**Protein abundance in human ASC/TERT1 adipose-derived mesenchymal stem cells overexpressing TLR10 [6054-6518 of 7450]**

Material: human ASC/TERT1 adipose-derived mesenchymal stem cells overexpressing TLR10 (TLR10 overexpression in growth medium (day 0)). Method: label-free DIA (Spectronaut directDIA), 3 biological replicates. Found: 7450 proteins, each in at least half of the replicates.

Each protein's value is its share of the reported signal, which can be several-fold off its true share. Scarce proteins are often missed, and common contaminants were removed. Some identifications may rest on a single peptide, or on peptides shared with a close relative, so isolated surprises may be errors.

rank	gene	abundance (ppm)	found_in
6054	NDST1	5.5	3/3
6055	FBXO38	5.5	3/3
6056	JUN	5.5	3/3
6057	MTA3	5.5	3/3
6058	PPP1R3G	5.5	3/3
6059	ATG4C	5.5	3/3
6060	MED24	5.5	3/3
6061	AFTPH	5.5	3/3
6062	VEZT	5.5	3/3
6063	POLR2E	5.5	3/3
6064	MIB2	5.4	3/3
6065	CASKIN2	5.4	3/3
6066	CDK14	5.4	3/3
6067	NCOA4	5.4	3/3
6068	ZNF24	5.4	3/3
6069	DPF3	5.4	3/3
6070	TERF2	5.4	3/3
6071	IL17D	5.4	2/3
6072	C15orf39	5.4	3/3
6073	CCNDBP1	5.4	3/3
6074	XPO6	5.4	3/3
6075	CCDC174	5.4	3/3
6076	IFFO1/IFFO2	5.4	3/3
6077	RAB30	5.4	3/3
6078	KCTD3	5.4	3/3
6079	DDHD1	5.4	3/3
6080	CDIPT	5.4	3/3
6081	PTGFRN	5.4	3/3
6082	CNNM3	5.4	3/3
6083	TRMT2A	5.4	3/3
6084	ZNF503	5.4	3/3
6085	FGF1	5.4	3/3
6086	ADAM5	5.4	3/3
6087	NCOR1	5.4	3/3
6088	VPS13D	5.4	3/3
6089	IL10RB	5.4	3/3
6090	BRINP2	5.4	3/3
6091	SIRT6	5.4	3/3
6092	KANSL3	5.4	3/3
6093	PPCDC	5.4	3/3
6094	PQBP1	5.4	3/3
6095	SETMAR	5.4	3/3
6096	ELF1	5.4	3/3
6097	SLC26A2	5.4	3/3
6098	ZNF532	5.4	3/3
6099	OMA1	5.4	3/3
6100	TFF3	5.3	3/3
6101	CALHM2	5.3	2/3
6102	CHI3L1	5.3	3/3
6103	MEN1	5.3	3/3
6104	MSL1	5.3	3/3
6105	MAFG	5.3	3/3
6106	RETREG2	5.3	3/3
6107	BTBD2/BTBD1	5.3	3/3
6108	TLK1	5.3	3/3
6109	NFX1	5.3	3/3
6110	KCTD21	5.3	3/3
6111	RHOQ	5.3	3/3
6112	DGKB	5.3	3/3
6113	PRXL2C	5.3	3/3
6114	LPGAT1	5.3	3/3
6115	HIP1R	5.3	3/3
6116	PGS1	5.3	3/3
6117	TAF9B	5.3	3/3
6118	SGO1	5.3	3/3
6119	IFT57	5.3	3/3
6120	CORIN	5.3	3/3
6121	ANKRD54	5.3	3/3
6122	TEFM	5.3	3/3
6123	KANSL1L	5.3	3/3
6124	MED30	5.3	3/3
6125	MT-CO3	5.3	3/3
6126	UCKL1	5.3	3/3
6127	PAN3	5.2	3/3
6128	ATP6V1G2	5.2	3/3
6129	POLR2D	5.2	3/3
6130	PDCD2	5.2	3/3
6131	MGRN1	5.2	3/3
6132	CCDC9	5.2	3/3
6133	CTSH	5.2	3/3
6134	TMEM47	5.2	3/3
6135	RP9	5.2	3/3
6136	RAPGEF1	5.2	3/3
6137	MSANTD2	5.2	3/3
6138	TMEM62	5.2	3/3
6139	TXK	5.2	2/3
6140	RERE	5.2	3/3
6141	GOLM1	5.2	3/3
6142	AMOTL2	5.2	3/3
6143	CETN2	5.2	3/3
6144	FNIP1	5.2	3/3
6145	RBKS	5.2	3/3
6146	FPGT	5.2	3/3
6147	TFPI	5.2	3/3
6148	LAMA4	5.2	3/3
6149	CAB39L	5.2	3/3
6150	NTM	5.2	3/3
6151	TENT5A	5.2	3/3
6152	RXRB	5.2	3/3
6153	BST1	5.2	3/3
6154	KCTD10	5.2	3/3
6155	NCOA2	5.2	3/3
6156	PHACTR4	5.1	3/3
6157	HACL1	5.1	3/3
6158	NOM1	5.1	3/3
6159	SMARCD1	5.1	3/3
6160	PIP5K1C	5.1	3/3
6161	FCF1	5.1	3/3
6162	MTFP1	5.1	3/3
6163	RNF146	5.1	3/3
6164	HFE	5.1	3/3
6165	POLR3C	5.1	3/3
6166	SETD1A	5.1	3/3
6167	SPEN	5.1	3/3
6168	PDZD2	5.1	3/3
6169	KCNT1	5.1	3/3
6170	NDUFA11	5.1	3/3
6171	ISCA1	5.1	3/3
6172	R3HDM4	5.1	3/3
6173	THAP12	5.1	2/3
6174	TRIM24	5.1	3/3
6175	ITPRIP	5.1	3/3
6176	PLAU	5.1	3/3
6177	DENND5A	5.1	3/3
6178	GTPBP10	5.1	3/3
6179	ZNF830	5.1	3/3
6180	KAT8	5.1	3/3
6181	USF1	5.1	2/3
6182	INPP5A	5.1	3/3
6183	HCFC2	5.1	3/3
6184	ATF2	5.1	3/3
6185	CEP120	5	3/3
6186	OXLD1	5	2/3
6187	PSMG4	5	3/3
6188	SLU7	5	3/3
6189	KCTD9	5	3/3
6190	NT5C3A	5	3/3
6191	GTPBP2	5	3/3
6192	CDA	5	3/3
6193	ABL1	5	3/3
6194	DTWD1	5	3/3
6195	GTF2H1	5	3/3
6196	PRMT9	5	3/3
6197	C8orf88	5	3/3
6198	AMOTL1	5	3/3
6199	NUBPL	5	3/3
6200	RPP21	5	3/3
6201	URGCP	5	3/3
6202	AMPD3	5	3/3
6203	TMEM35A	5	3/3
6204	SLC16A7	5	3/3
6205	IQGAP2	5	3/3
6206	RB1	5	3/3
6207	TOR3A	5	3/3
6208	RBX1	5	3/3
6209	CCDC71L	5	3/3
6210	PBX1	5	3/3
6211	CCNYL1	5	3/3
6212	RASSF1	4.9	3/3
6213	TMEM143	4.9	3/3
6214	FAM117A	4.9	3/3
6215	RFX5	4.9	3/3
6216	RNGTT	4.9	3/3
6217	ELF2	4.9	3/3
6218	TRIT1	4.9	3/3
6219	PITPNM1	4.9	3/3
6220	MON1B	4.9	3/3
6221	CLIC2	4.9	3/3
6222	BCL2L2	4.9	3/3
6223	KDM1B	4.9	2/3
6224	ORC5	4.9	3/3
6225	ENOSF1	4.9	2/3
6226	IFT140	4.9	3/3
6227	DAB2IP	4.9	3/3
6228	SS18L2	4.9	3/3
6229	S1PR2	4.9	3/3
6230	TTF2	4.9	3/3
6231	PCSK7	4.9	3/3
6232	TMEM259	4.9	3/3
6233	LOXL1	4.8	3/3
6234	CNKSR2	4.8	2/3
6235	RALGAPB	4.8	3/3
6236	STIM2	4.8	3/3
6237	ADARB1	4.8	3/3
6238	MICU2	4.8	3/3
6239	MCRIP2	4.8	3/3
6240	C1orf21	4.8	3/3
6241	POLE3	4.8	3/3
6242	EIF4EBP2	4.8	3/3
6243	DIPK1A	4.8	3/3
6244	CINP	4.8	3/3
6245	MT1L	4.8	3/3
6246	WASF1	4.8	3/3
6247	TRAF6	4.8	3/3
6248	TRAPPC2/TRAPPC2B	4.8	3/3
6249	HMGN5	4.8	3/3
6250	CDK2AP1	4.8	3/3
6251	L2HGDH	4.8	3/3
6252	MACO1	4.8	3/3
6253	ANAPC5	4.8	3/3
6254	SPATA18	4.8	3/3
6255	SDHD	4.7	3/3
6256	C1orf50	4.7	3/3
6257	SRGN	4.7	3/3
6258	FYTTD1	4.7	3/3
6259	KDM6A	4.7	3/3
6260	TCEA3	4.7	3/3
6261	KIF11	4.7	3/3
6262	PAM	4.7	3/3
6263	TADA3	4.7	3/3
6264	FAIM	4.7	3/3
6265	CEP131	4.7	3/3
6266	MNS1	4.7	3/3
6267	NKIRAS1	4.7	3/3
6268	TNRC18	4.7	3/3
6269	CACNA1C	4.7	3/3
6270	GRB10	4.7	3/3
6271	KANK1	4.7	3/3
6272	TRNAU1AP	4.7	3/3
6273	HSP90AA2P	4.7	2/3
6274	TTC39B	4.7	3/3
6275	NDST2	4.7	3/3
6276	FERMT1	4.7	3/3
6277	TTC7A	4.7	3/3
6278	CETN3	4.7	3/3
6279	CENPE	4.7	3/3
6280	TAF9	4.7	3/3
6281	APLP2	4.7	3/3
6282	METTL17	4.7	3/3
6283	FERRY3	4.7	3/3
6284	HEATR6	4.7	3/3
6285	ZBTB21	4.7	3/3
6286	RNF25	4.7	3/3
6287	RNF121	4.7	3/3
6288	ERBB2	4.6	3/3
6289	ILRUN	4.6	3/3
6290	ITGB2	4.6	3/3
6291	EYA3	4.6	3/3
6292	TIMM17A	4.6	3/3
6293	MXRA5	4.6	2/3
6294	LYRM9	4.6	3/3
6295	LZTR1	4.6	3/3
6296	SYTL4	4.6	3/3
6297	RPAP2	4.6	3/3
6298	DCAF10	4.6	3/3
6299	LMO4	4.6	3/3
6300	MICAL3	4.6	3/3
6301	DTNB	4.6	3/3
6302	THBS2	4.6	3/3
6303	IFI44	4.6	3/3
6304	DNAJC14	4.6	3/3
6305	DHODH	4.6	3/3
6306	F8	4.6	3/3
6307	MAPK8	4.6	3/3
6308	ATG2A	4.6	3/3
6309	SUSD2	4.6	3/3
6310	KPNA2	4.6	3/3
6311	ANKIB1	4.6	3/3
6312	IGFBP4	4.6	3/3
6313	B3GNT9	4.6	3/3
6314	TGFBI	4.6	3/3
6315	SP110	4.6	3/3
6316	PHF20L1	4.6	3/3
6317	GUF1	4.6	3/3
6318	MED6	4.6	3/3
6319	LOXL4	4.6	3/3
6320	MRAS	4.6	3/3
6321	SMARCD3	4.6	3/3
6322	FGFR1OP2	4.6	3/3
6323	LMF1	4.6	3/3
6324	FUT4	4.6	2/3
6325	LIN7B	4.6	2/3
6326	B4GAT1	4.6	2/3
6327	SCAF8	4.5	3/3
6328	DENND5B	4.5	3/3
6329	NSL1	4.5	3/3
6330	RASAL2	4.5	3/3
6331	SRCAP	4.5	3/3
6332	CDKAL1	4.5	3/3
6333	RRAGB	4.5	3/3
6334	SUPT7L	4.5	3/3
6335	TFB2M	4.5	3/3
6336	STOML1	4.5	3/3
6337	IFI30	4.5	3/3
6338	CDAN1	4.5	3/3
6339	PCF11	4.5	3/3
6340	TM2D1	4.5	3/3
6341	EPB41L1	4.5	3/3
6342	SCAF1	4.5	3/3
6343	PRXL2B	4.5	3/3
6344	TOP3B	4.5	3/3
6345	DFFB	4.5	3/3
6346	SLC24A1	4.5	2/3
6347	ZNF318	4.5	3/3
6348	MTFMT	4.5	3/3
6349	AHCYL2	4.5	3/3
6350	CXXC1	4.5	3/3
6351	ZCRB1	4.4	3/3
6352	VPS54	4.4	3/3
6353	WDFY2	4.4	3/3
6354	ZNF512B	4.4	3/3
6355	TNK2	4.4	3/3
6356	ANKRD13D	4.4	3/3
6357	DLG5	4.4	3/3
6358	LENG8	4.4	3/3
6359	BBS1	4.4	3/3
6360	ZMIZ1	4.4	3/3
6361	IL1RAPL2	4.4	3/3
6362	MT-ND3	4.4	2/3
6363	STK25	4.4	3/3
6364	PRKCE	4.4	3/3
6365	MAPK7	4.4	3/3
6366	DACH2	4.4	2/3
6367	PDF	4.4	3/3
6368	SREBF1	4.4	3/3
6369	UPRT	4.4	3/3
6370	SHOC2	4.4	3/3
6371	MANBAL	4.4	3/3
6372	TMCO4	4.4	3/3
6373	TIMM22	4.4	3/3
6374	TRAPPC6A	4.4	3/3
6375	DUS2	4.4	3/3
6376	TUT1	4.4	3/3
6377	ZFP36L2	4.4	3/3
6378	TDP1	4.4	3/3
6379	MCM8	4.4	3/3
6380	MAX	4.4	3/3
6381	ITPRIPL2	4.4	3/3
6382	PIGB	4.4	2/3
6383	S1PR3	4.4	3/3
6384	CEP97	4.3	2/3
6385	ACAD8	4.3	3/3
6386	GM2A	4.3	3/3
6387	MAD2L2	4.3	3/3
6388	C19orf12	4.3	3/3
6389	GAS8	4.3	2/3
6390	FAM234B	4.3	3/3
6391	GEM	4.3	3/3
6392	PIP4P1	4.3	3/3
6393	SNIP1	4.3	3/3
6394	HIVEP2	4.3	3/3
6395	ZFYVE9	4.3	3/3
6396	ZER1	4.3	3/3
6397	RNF5	4.3	2/3
6398	SH3RF1	4.3	3/3
6399	ARHGEF28	4.3	3/3
6400	MOCOS	4.3	3/3
6401	WDR35	4.3	3/3
6402	PIAS2	4.3	3/3
6403	MIEF1	4.3	3/3
6404	SETD2	4.3	3/3
6405	TRANK1	4.3	2/3
6406	C18orf21	4.3	3/3
6407	ZNF451	4.3	3/3
6408	CTDP1	4.3	3/3
6409	PYURF	4.3	3/3
6410	RAD51AP2	4.3	2/3
6411	CKS1B	4.3	3/3
6412	LTBP1	4.3	3/3
6413	MAN2A2	4.3	3/3
6414	ZNF460	4.3	3/3
6415	TTC17	4.3	3/3
6416	DIPK2A	4.3	2/3
6417	CDIN1	4.3	2/3
6418	ZC3H6	4.3	3/3
6419	PPP1R13L	4.3	3/3
6420	APBB2	4.3	3/3
6421	SLC43A1	4.3	3/3
6422	KRT8	4.3	3/3
6423	ZHX1	4.3	3/3
6424	FAM89B	4.2	3/3
6425	CHML	4.2	3/3
6426	MTURN	4.2	3/3
6427	ADCY9	4.2	3/3
6428	FBXO45	4.2	3/3
6429	DOCK9	4.2	3/3
6430	MED29	4.2	3/3
6431	NIPBL	4.2	3/3
6432	ANKRD16	4.2	3/3
6433	CCDC137	4.2	3/3
6434	SYVN1	4.2	3/3
6435	KRIT1	4.2	3/3
6436	ANGEL2	4.2	3/3
6437	GIGYF1	4.2	3/3
6438	MICU3	4.2	3/3
6439	ACSS3	4.2	3/3
6440	CIBAR1	4.2	3/3
6441	SIGMAR1	4.2	3/3
6442	AXL	4.2	3/3
6443	HAUS3	4.2	3/3
6444	ZHX3	4.2	3/3
6445	CRACR2A	4.2	3/3
6446	APBB1IP	4.2	3/3
6447	PLA2G4A	4.2	3/3
6448	PDE3A	4.2	2/3
6449	LCP1	4.2	3/3
6450	MFAP2	4.2	3/3
6451	ATP7A	4.2	3/3
6452	NOTCH3	4.2	3/3
6453	GEMIN8	4.2	3/3
6454	RCOR3	4.1	3/3
6455	EMSY	4.1	3/3
6456	DMAP1	4.1	3/3
6457	GORAB	4.1	3/3
6458	POLR2K	4.1	3/3
6459	RHOB	4.1	3/3
6460	APTX	4.1	3/3
6461	VIT	4.1	3/3
6462	DDX49	4.1	3/3
6463	STARD3	4.1	3/3
6464	RPL26L1	4.1	3/3
6465	CEP20	4.1	3/3
6466	LEO1	4.1	3/3
6467	NKTR	4.1	3/3
6468	SARAF	4.1	3/3
6469	HACE1	4.1	3/3
6470	EAPP	4.1	3/3
6471	SNX21	4.1	3/3
6472	KMT2A	4.1	3/3
6473	EIF5A2	4.1	3/3
6474	KIAA1671	4.1	3/3
6475	JAKMIP3	4.1	3/3
6476	IREB2	4.1	3/3
6477	RCAN1	4.1	3/3
6478	MYCL	4	2/3
6479	PDZD8	4	3/3
6480	CCDC9B	4	3/3
6481	USP34	4	3/3
6482	GMPR	4	3/3
6483	LOXL3	4	3/3
6484	HGF	4	3/3
6485	NDUFAF6	4	3/3
6486	SDE2	4	3/3
6487	POLR3E	4	3/3
6488	CEP57L1	4	3/3
6489	FAM111A	4	3/3
6490	MLKL	4	3/3
6491	LMOD1	4	3/3
6492	NIN	4	3/3
6493	EYA4	4	2/3
6494	APLF	4	3/3
6495	MTMR10	4	3/3
6496	FEM1B	4	3/3
6497	CCDC186	4	3/3
6498	SV2A	4	3/3
6499	TYSND1	4	3/3
6500	NSD3	4	3/3
6501	MAP4K3	4	3/3
6502	EVA1B	4	3/3
6503	SLC43A2	4	3/3
6504	SLC35C2	4	2/3
6505	REEP4	4	3/3
6506	IMP4	4	3/3
6507	IFT80	4	3/3
6508	RNF169	4	3/3
6509	FBXO9	4	3/3
6510	PPP1R3D	4	3/3
6511	PEX3	4	3/3
6512	TSPYL1	3.9	3/3
6513	LMTK2	3.9	3/3
6514	DCAF1	3.9	3/3
6515	FPR1	3.9	3/3
6516	DPYSL4	3.9	3/3
6517	ATP8B1	3.9	3/3
6518	EVI5	3.9	3/3